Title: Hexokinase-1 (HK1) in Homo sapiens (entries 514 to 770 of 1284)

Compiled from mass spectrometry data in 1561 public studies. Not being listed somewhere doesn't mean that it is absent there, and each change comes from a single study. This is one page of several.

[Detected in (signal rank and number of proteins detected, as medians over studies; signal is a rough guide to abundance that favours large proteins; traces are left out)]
- A549 cells (Homo sapiens with Influenza B virus) [no. 670 of 5300 (1 study)]
- Caki-2 cells [no. 420 of 2100 (2 studies, 330 to 520)]
- myotubes [no. 470 of 2500 (3 studies, 190 to 650)]
- vertebra [no. 700 of 5700 (1 study)]
- LPS141 cells [no. 760 of 6600 (1 study)]
- SEM cells [no. 840 of 8100 (1 study)]
- pancreatic stellate cells [no. 490 of 2800 (2 studies, 320 to 660)]
- DU145 cells [no. 740 of 6200 (2 studies, 690 to 790)]
- liver metastasis [no. 790 of 7000 (1 study)]
- SUIT-2.028 cells [no. 390 of 1700 (1 study)]
- 293T cells (Homo sapiens with Severe acute respiratory syndrome coronavirus 2) [no. 820 of 7600 (1 study)]
- skull bone marrow [no. 620 of 4300 (1 study)]
- adrenal medulla [no. 460 of 2400 (1 study)]
- H1792 cells [no. 510 of 2900 (1 study)]
- Hs 766T cells [no. 460 of 2400 (2 studies, 360 to 570)]
- hCMEC/D3 cells [no. 700 of 5500 (2 studies, 640 to 760)]
- Huh1 cells [no. 730 of 5900 (2 studies, 220 to 1200)]
- pluripotent stem cell-derived neurons [no. 610 of 4100 (1 study)]
- lung alveoli [no. 390 of 1700 (1 study)]
- MOLT-4 cells [no. 720 of 5600 (2 studies, 450 to 980)]
- blood neutrophils [no. 560 of 3500 (10 studies, middle half 340 to 700)]
- low-grade serous ovarian carcinoma cell lines [no. 710 of 5500 (1 study)]
- LS1034 cells [no. 860 of 7900 (1 study)]
- thyroid [no. 420 of 1900 (3 studies, 160 to 620)]
- SET-2 cells [no. 750 of 5900 (1 study)]
- Expi293F cells [no. 570 of 3400 (1 study)]
- KM12 cells [no. 730 of 5500 (2 studies, 150 to 1300)]
- A431/CCKBR cells [no. 580 of 3500 (1 study)]
- 293T cells [no. 720 of 5400 (2 studies, 620 to 810)]
- hepatocyte-like cells [no. 560 of 3300 (1 study)]
- 143B cells [no. 660 of 4500 (1 study)]
- pluripotent stem cells [no. 740 of 5600 (1 study)]
- HFE cells [no. 410 of 1700 (1 study)]
- infrarenal aorta [no. 480 of 2300 (1 study)]
- glomeruli [no. 400 of 1600 (3 studies, 330 to 410)]
- placenta [no. 400 of 1600 (3 studies, 170 to 860)]
- neural stem cells [no. 920 of 8400 (2 studies, 720 to 1100)]
- pancreatic β-like cell spheroids [no. 490 of 2400 (1 study)]
- cerebral arteries [no. 210 of 430 (1 study)]
- pelvis [no. 740 of 5400 (1 study)]
- leukemic stem/progenitor cells [no. 890 of 7800 (1 study)]
- ACHN cells [no. 590 of 3400 (1 study)]
- HEK293 cells [no. 750 of 5500 (50 studies, middle half 570 to 950)]
- LN-229 cells [no. 450 of 2000 (2 studies, 440 to 460)]
- lung [no. 580 of 3200 (10 studies, middle half 310 to 710)]
- circulating osteoprogenitor cells [no. 540 of 2900 (1 study)]
- bronchoalveolar lavage fluid [no. 580 of 3200 (2 studies, 370 to 790)]
- KG-1 cells [no. 790 of 6000 (1 study)]
- HEK293A cells [no. 680 of 4400 (1 study)]
- anterior lens capsule [no. 760 of 5500 (1 study)]
- HaCaT cells [no. 520 of 2500 (9 studies, middle half 470 to 860)]
- type 2 skeletal muscle fibers [no. 450 of 1900 (1 study)]
- striatum [no. 300 of 840 (1 study)]
- MelJuSo cells [no. 740 of 5000 (2 studies, 610 to 870)]
- A431 cells [no. 820 of 6200 (4 studies, 380 to 1000)]
- MKL-1 cells (Homo sapiens with Merkel cell polyomavirus) [no. 650 of 3900 (1 study)]
- type 1 skeletal muscle fibers [no. 450 of 1900 (1 study)]
- ES-2 cells [no. 730 of 4800 (1 study)]
- HEK293 Flp-In cells [no. 960 of 8400 (1 study)]
- double-positive cells [no. 800 of 5800 (1 study)]
- skeletal muscle [no. 490 of 2100 (17 studies, middle half 390 to 590)]
- OE19 cells [no. 610 of 3200 (1 study)]
- cerebellar white matter [no. 320 of 890 (1 study)]
- pelvis bone marrow [no. 800 of 5500 (1 study)]
- LGG275 astrocytoma cells [no. 790 of 5300 (1 study)]
- lung airway cells [no. 420 of 1500 (1 study)]
- neutrophils [no. 600 of 3100 (4 studies, 360 to 780)]
- A549 cells (Homo sapiens with Severe acute respiratory syndrome coronavirus 2) [no. 740 of 4500 (3 studies, 360 to 1300)]
- intracellular in epithelial cells (Pseudomonas aeruginosa with Homo sapiens) [no. 710 of 4200 (1 study)]
- A375 cells [no. 820 of 5600 (14 studies, middle half 550 to 930)]
- tumor-associated macrophages [no. 750 of 4700 (2 studies, 400 to 1100)]
- U937 cells [no. 800 of 5400 (6 studies, 240 to 1800)]
- HEK293T cells [no. 790 of 5200 (45 studies, middle half 560 to 1000)]
- WM-266-4 cells [no. 540 of 2500 (1 study)]
- Flp-In T-REx 293 cells [no. 1000 of 8300 (1 study)]
- liver spheroids [no. 850 of 5900 (1 study)]
- RCC4 cells [no. 880 of 6300 (1 study)]
- HT-29 cells [no. 930 of 7100 (6 studies, 550 to 2000)]
- H441 cells [no. 960 of 7600 (3 studies, 280 to 1600)]
- Kasumi-1 cells [no. 740 of 4500 (3 studies, 500 to 810)]
- SKM-1 cells [no. 860 of 6000 (1 study)]
- PSN1 cells [no. 1100 of 8900 (1 study)]
- bone marrow leukemic blasts [no. 520 of 2200 (1 study)]
- adrenal gland [no. 890 of 6300 (3 studies, 530 to 1400)]
- lymph node perfusate [no. 430 of 1500 (1 study)]
- KG-1a cells [no. 870 of 6000 (1 study)]
- AML cells [no. 880 of 6000 (3 studies, 740 to 1800)]
- ME-1 cells [no. 860 of 5800 (1 study)]
- OMM2.3 cells [no. 650 of 3300 (1 study)]
- A549-ACE2 cells [no. 860 of 5700 (3 studies, 600 to 3500)]
- Panc-1 cells [no. 830 of 5300 (9 studies, middle half 530 to 1100)]
- OVCAR-8 cells [no. 890 of 6000 (3 studies, 520 to 960)]
- HK-2 cells [no. 780 of 4600 (2 studies, 540 to 1000)]
- BEAS-2B cells [no. 820 of 5100 (2 studies, 360 to 1300)]
- HEK293T cells (Homo sapiens with Severe acute respiratory syndrome coronavirus 2) [no. 840 of 5200 (1 study)]
- epidermis of skin equivalent [no. 700 of 3700 (1 study)]
- A549-ACE2 cells (Homo sapiens with Severe acute respiratory syndrome coronavirus 2) [no. 880 of 5700 (3 studies, 570 to 3500)]
- SUIT-2 cells [no. 560 of 2300 (2 studies, 540 to 580)]
- bone marrow mesenchymal progenitor cells [no. 690 of 3500 (1 study)]
- MM6 cells [no. 900 of 5900 (1 study)]
- SW48 cells [no. 680 of 3400 (1 study)]
- NCI-H23 cells [no. 870 of 5400 (2 studies, 510 to 1200)]
- Flp-In 293 cells [no. 1000 of 7700 (1 study)]
- breast lobules [no. 360 of 900 (1 study)]
- Mono-Mac-6 cells [no. 920 of 6000 (1 study)]
- ventricular zone [no. 610 of 2600 (1 study)]
- vestibular schwannoma [no. 280 of 530 (1 study)]
- H226 cells [no. 680 of 3100 (1 study)]
- A375R cells [no. 920 of 5600 (1 study)]
- A549 cells [no. 960 of 6200 (29 studies, middle half 710 to 1200)]
- MO3.13 cells [no. 540 of 2000 (3 studies, 440 to 1300)]
- SK-HEP-1 cells [no. 740 of 3600 (1 study)]
- NIH:OVCAR-3 cells [no. 870 of 4900 (1 study)]
- SW620 cells [no. 1000 of 6500 (5 studies, 530 to 1200)]
- aortic smooth muscle cells [no. 900 of 5300 (1 study)]
- OCI-AML2 cells [no. 900 of 5200 (2 studies, 750 to 1000)]
- HGEK-16 gingival keratinocytes (Homo sapiens with Aggregatibacter actinomycetemcomitans) [no. 720 of 3300 (1 study)]
- HPDE cells [no. 620 of 2500 (1 study)]
- iPSC-derived podocytes [no. 720 of 3400 (1 study)]
- MDA-MB-436 cells [no. 510 of 1600 (1 study)]
- K562 cells [no. 970 of 6000 (22 studies, middle half 540 to 1100)]
- adipose-derived stem cells [no. 700 of 3100 (1 study)]
- cerebral thrombus [no. 290 of 530 (1 study)]
- A549 cells (Homo sapiens with Simian adenovirus Y25 with Severe acute respiratory syndrome coronavirus 2) [no. 1000 of 6400 (1 study)]
- bone marrow [no. 780 of 3800 (2 studies, 690 to 880)]
- pancreatic ductal adenocarcinoma xenograft (Homo sapiens with Mus musculus) [no. 670 of 2800 (1 study)]
- neural progenitor cells [no. 960 of 5700 (5 studies, 470 to 1100)]
- peripheral nerve [no. 270 of 450 (1 study)]
- LUHMES cells [no. 870 of 4700 (2 studies, 660 to 1100)]
- JeKo-1 cells [no. 950 of 5500 (1 study)]
- SD-1 cells [no. 960 of 5700 (1 study)]
- cultured cancer cells [no. 1200 of 8300 (1 study)]
- hepatic progenitor cells [no. 740 of 3400 (1 study)]
- CHP-212 cells [no. 560 of 1900 (1 study)]
- skeletal muscle organoids [no. 390 of 920 (1 study)]
- T-REx-293 cells [no. 1100 of 7100 (2 studies, 660 to 1500)]
- HFF-1 cells (Homo sapiens with Monkeypox virus) [no. 710 of 3000 (1 study)]
- amniotic fluid cells [no. 670 of 2700 (1 study)]
- HEL cells [no. 960 of 5500 (1 study)]
- colorectal cancer organoids [no. 880 of 4600 (4 studies, 410 to 1100)]
- alveolar type 2 epithelial cells [no. 660 of 2600 (1 study)]
- neural stem cell spheroids [no. 670 of 2600 (1 study)]
- RT-112 cells [no. 660 of 2600 (2 studies, 100 to 1200)]
- A549 cells (Homo sapiens with Influenza A virus) [no. 1100 of 7100 (4 studies, 400 to 1500)]
- diffuse intrinsic pontine glioma cells [no. 760 of 3300 (1 study)]
- OCI-AML5 cells [no. 1000 of 5900 (1 study)]
- endometrial organoids [no. 430 of 1100 (1 study)]
- MCF7-TR cells [no. 480 of 1300 (1 study)]
- NCI-H2030 cells [no. 1000 of 5600 (2 studies, 860 to 1200)]
- HMy2.C1R cells [no. 1200 of 7700 (1 study)]
- telencephalic organoids [no. 1000 of 5900 (1 study)]
- THP-1 macrophages [no. 850 of 4000 (10 studies, middle half 720 to 1100)]
- kidney [no. 750 of 3100 (8 studies, middle half 370 to 990)]
- HUVEC-CS cells [no. 1000 of 5900 (1 study)]
- podocytes [no. 700 of 2700 (2 studies, 270 to 1100)]
- HCT116 cells [no. 1000 of 5400 (30 studies, middle half 820 to 1300)]
- IGROV1 cells [no. 1000 of 5200 (1 study)]
- low-density neutrophils [no. 800 of 3200 (1 study)]
- ileum [no. 840 of 3500 (1 study)]
- rectal cancer [no. 890 of 4000 (1 study)]
- blood [no. 660 of 2200 (2 studies, 590 to 730)]
- DLD-1 cells [no. 970 of 4600 (7 studies, 180 to 1500)]
- spleen [no. 810 of 3200 (1 study)]
- red blood cells [no. 330 of 550 (3 studies, 270 to 520)]
- CFPAC-1 cells [no. 670 of 2200 (2 studies, 610 to 730)]
- HPAC cells [no. 700 of 2400 (3 studies, 640 to 940)]
- ABC-1 cells [no. 830 of 3300 (1 study)]
- HCC1937 cells [no. 920 of 4100 (1 study)]
- HGEK-16 gingival keratinocytes (Homo sapiens with Aggregatibacter aphrophilus) [no. 830 of 3300 (1 study)]
- amnion [no. 660 of 2100 (1 study)]
- Caco-2 cells (Homo sapiens with Severe acute respiratory syndrome coronavirus 2) [no. 1200 of 6300 (2 studies, 550 to 1700)]
- sural nerve [no. 440 of 920 (1 study)]
- Merkel cell carcinoma xenograft tumor (Homo sapiens with Mus musculus) [no. 1500 of 11000 (1 study)]
- H1299 cells [no. 1200 of 7300 (3 studies, 980 to 2300)]
- stratum corneum [no. 870 of 3500 (1 study)]
- uterine fluid [no. 720 of 2400 (1 study)]
- differentiated SH-SY5Y cells [no. 530 of 1300 (1 study)]
- OMM2.5 cells [no. 850 of 3400 (1 study)]
- NUGC-4 cells [no. 710 of 2300 (1 study)]
- mural thrombus [no. 610 of 1700 (1 study)]
- umbilical artery [no. 330 of 500 (1 study)]
- distal colon [no. 580 of 1600 (1 study)]
- mature scar [no. 560 of 1400 (1 study)]
- proximal colon [no. 580 of 1600 (1 study)]
- HGEK-16 gingival keratinocytes (Homo sapiens with Aggregatibacter aphrophilus with Aggregatibacter actinomycetemcomitans) [no. 860 of 3300 (1 study)]
- SU-DIPGXIII cells [no. 760 of 2600 (1 study)]
- A2780 cells [no. 1300 of 7300 (3 studies, 960 to 1700)]
- visceral adipose tissue [no. 730 of 2400 (2 studies, 650 to 810)]
- UT-7 cells [no. 1200 of 5900 (1 study)]
- HGEK-16 gingival keratinocytes [no. 840 of 3100 (1 study)]
- gingival epithelial cells [no. 520 of 1100 (1 study)]
- subcutaneous adipose tissue [no. 850 of 3100 (4 studies, 480 to 1600)]
- menstrual blood-derived mesenchymal stem cells [no. 550 of 1300 (1 study)]
- SiHa cells [no. 580 of 1400 (1 study)]
- HSC-6 cells [no. 880 of 3200 (1 study)]
- leukocytes [no. 460 of 880 (1 study)]
- colon cancer cells [no. 1200 of 6100 (1 study)]
- vertebra bone marrow [no. 1200 of 5400 (1 study)]
- BT40 cells [no. 1100 of 4600 (1 study)]
- cartilage [no. 390 of 620 (1 study)]
- endometrial stromal cells [no. 560 of 1300 (1 study)]
- OV81.2 cells [no. 1300 of 7200 (1 study)]
- 786-O cells [no. 520 of 1100 (2 studies, 290 to 750)]
- HCT-15 cells [no. 1200 of 5400 (1 study)]
- HPAF-II cells [no. 830 of 2700 (3 studies, 660 to 1200)]
- anus [no. 810 of 2600 (1 study)]
- femoral artery [no. 970 of 3600 (1 study)]
- D283 Med cells [no. 1600 of 9600 (1 study)]
- Ishikawa cells [no. 1200 of 5400 (2 studies, 820 to 1600)]
- maternal-fetal contact region [no. 560 of 1200 (1 study)]
- JHOC-5 cells [no. 1300 of 6900 (2 studies, 990 to 1700)]
- MV4-11 cells [no. 1300 of 6300 (6 studies, 1100 to 2300)]
- semen [no. 690 of 1800 (1 study)]
- IMR-32 cells [no. 920 of 3200 (1 study)]
- OE33 cells [no. 1100 of 4600 (2 studies, 760 to 1500)]
- tubulointerstitium [no. 600 of 1300 (1 study)]
- Caki-1 cells [no. 780 of 2200 (3 studies, 640 to 920)]
- saliva [no. 580 of 1200 (1 study)]
- LN-18 cells [no. 800 of 2300 (1 study)]
- intestine [no. 860 of 2600 (1 study)]
- NCI-H1650 cells [no. 980 of 3300 (1 study)]
- SNU-387 cells [no. 1400 of 6300 (2 studies, 1000 to 1700)]
- CHLA-266 cells [no. 890 of 2700 (1 study)]
- reticulocytes [no. 590 of 1200 (1 study)]
- appendix [no. 770 of 2000 (1 study)]
- gingival crevicular fluid (Homo sapiens with microbial community) [no. 860 of 2500 (1 study)]
- T24 cells [no. 950 of 3000 (3 studies, 180 to 1100)]
- lymph node [no. 780 of 2000 (1 study)]
- HCC827 cells [no. 1200 of 4500 (2 studies, 550 to 1800)]
- endometrium [no. 1100 of 4000 (1 study)]
- arterial media [no. 460 of 670 (1 study)]
- AsPC-1 cells [no. 1100 of 4000 (3 studies, 1100 to 1300)]
- ascending colon [no. 860 of 2300 (1 study)]
- tonsil [no. 1100 of 3600 (2 studies, 900 to 1300)]
- pancreatic cancer cell lines [no. 1100 of 3500 (1 study)]
- Caco-2 cells [no. 1600 of 7100 (2 studies, 540 to 2600)]
- HL-60 cells [no. 1400 of 5600 (2 studies, 380 to 2400)]
- EGI-1 cells [no. 1400 of 5800 (1 study)]
- KURAMOCHI cells [no. 1300 of 5100 (1 study)]
- exocrine pancreas [no. 1400 of 5800 (2 studies, 1400 to 1500)]
- JJN-3 cells [no. 1700 of 8400 (1 study)]
- Jurkat cells [no. 1500 of 6300 (16 studies, middle half 1100 to 1700)]
- VL-17A cells [no. 1500 of 6100 (1 study)]
- jejunal enteroids [no. 1600 of 6700 (1 study)]
- Panc 10.05 cells [no. 1400 of 5500 (1 study)]
- H1975 cells [no. 1100 of 3000 (1 study)]
- saliva (microbial community with Homo sapiens) [no. 680 of 1200 (2 studies, 470 to 900)]
- epiretinal membrane [no. 660 of 1200 (1 study)]
- iPSC-derived skeletal muscle cells [no. 660 of 1200 (1 study)]
- teratoma [no. 1100 of 3400 (1 study)]
- tumor interstitial fluid [no. 930 of 2200 (1 study)]
- PL-21 cells [no. 1500 of 5700 (1 study)]
- MOLM-13 cells [no. 1500 of 5800 (3 studies, 1400 to 1700)]
- SW1463 cells [no. 1800 of 8600 (1 study)]
- pancreatic ductal adenocarcinoma cells [no. 750 of 1400 (1 study)]
- Capan-2 cells [no. 1400 of 4900 (1 study)]
- exocrine pancreas parenchyma [no. 990 of 2500 (1 study)]